# vars1 (Valine--tRNA ligase), Danio rerio

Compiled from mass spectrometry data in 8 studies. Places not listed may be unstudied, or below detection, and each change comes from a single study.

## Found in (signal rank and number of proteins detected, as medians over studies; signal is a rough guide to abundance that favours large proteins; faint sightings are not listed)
- gut — #98 of 480 (1 study)
- embryo — #370 of 2700 (2 studies, 260 to 470)
- sperm — #500 of 4700 (1 study)
- gastrointestinal tract — #450 of 1700 (1 study)
- PAC2 cells — #1500 of 6400 (1 study)
- liver — #1400 of 5200 (1 study)
- eye — #1400 of 2700 (1 study)